## RRP1 (Ribosomal RNA-processing protein 1) in Saccharomyces cerevisiae

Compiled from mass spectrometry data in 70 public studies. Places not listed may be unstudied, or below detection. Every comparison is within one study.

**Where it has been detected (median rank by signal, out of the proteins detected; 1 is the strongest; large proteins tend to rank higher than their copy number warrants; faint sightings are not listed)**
cultured cells [#1200 of 3400 (62 studies, middle half 940 to 1600)]
meiotic cells [#1700 of 2600 (1 study)]

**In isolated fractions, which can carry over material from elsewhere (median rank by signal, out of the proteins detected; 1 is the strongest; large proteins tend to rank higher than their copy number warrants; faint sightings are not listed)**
cultured cells, 78,000 g pellet [#260 of 2800 (1 study)]
cultured cells, crude membranes [#460 of 3500 (1 study)]
cultured cells, 24,000 g pellet [#500 of 3400 (1 study)]
cultured cells, ER membranes, Rtn1 immunoisolation [#360 of 1600 (1 study)]
cultured cells, ribosomes [#410 of 1900 (1 study)]
cultured cells, chromatin [#630 of 4300 (2 studies, 600 to 660)]
cultured cells, nucleus [#620 of 3400 (1 study)]
cultured cells, 12,000 g pellet [#770 of 3600 (1 study)]
cultured cells, insoluble fraction [#720 of 2800 (1 study)]
cultured cells, cytosol [#720 of 2600 (1 study)]
cultured cells, 6,000 g pellet [#930 of 4000 (1 study)]
cultured cells, mitochondria [#840 of 3000 (1 study)]
cultured cells, 1,000 g pellet [#1000 of 3900 (1 study)]

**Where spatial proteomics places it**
nucleus [yeast cells]

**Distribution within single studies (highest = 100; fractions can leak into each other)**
fractions of cultured cells: ER membranes, Rtn1 immunoisolation 100, crude membranes 49, whole 26, carbonate-washed membranes 11
fractions of cultured cells: 78,000 g pellet 100, 24,000 g pellet 49, 6,000 g pellet 34, 12,000 g pellet 33, down to 3,000 g pellet 24

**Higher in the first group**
2 h recovery vs YPE growth, wild type — Saccharomyces cerevisiae cells — 1.7× (n=3)

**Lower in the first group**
tunicamycin (4 h) vs untreated — wild-type Saccharomyces cerevisiae cells grown in SCD medium — 1.7× (n=4)
42 °C for 30 min vs 25 °C — soluble fraction of Saccharomyces cerevisiae cultures — 1.8× (n=6)
46 °C for 30 min vs 25 °C — soluble fraction of Saccharomyces cerevisiae cultures — 3.3× (n=3)
nitrogen limitation (C/N 30) vs carbon limitation — Saccharomyces cerevisiae chemostat cultures at dilution rate 0.2 per hour — 1.6× (n=2)
nitrogen limitation (C/N 50) vs carbon limitation — Saccharomyces cerevisiae chemostat cultures at dilution rate 0.2 per hour — 1.7× (n=2)
nitrogen limitation (C/N 115) vs carbon limitation — Saccharomyces cerevisiae chemostat cultures at dilution rate 0.2 per hour — 1.9× (n=2)
42 °C for 30 min vs 25 °C, Hsf1-depleted Msn2/4-deleted cells — Saccharomyces cerevisiae anchor-away strain cells — 1.8× (n=3)
ethanol vs glucose as carbon source, wild type — Saccharomyces cerevisiae cells — 1.5× (n=4)

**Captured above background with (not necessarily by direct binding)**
Nhp2-myc pull-down vs control pull-down — anti-myc immunoprecipitates from Saccharomyces cerevisiae cells — quantified only in Nhp2-myc IP (n=3)

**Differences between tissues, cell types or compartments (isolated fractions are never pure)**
Elo3-isolated ER membranes vs whole cell lysate — Saccharomyces cerevisiae cells expressing Elo3 bait grown in SCD complete medium — 3.8× lower (n=3)
Rtn1-isolated ER membranes vs whole cell lysate — Saccharomyces cerevisiae cells expressing Rtn1 bait grown in SCD complete medium — 3.7× lower (n=3)

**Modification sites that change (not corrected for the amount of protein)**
S263 and/or S267 phosphorylation (P35178): starvation vs exponential growth — Saccharomyces cerevisiae BY4741 cells — quantified only in Exponential (n=2)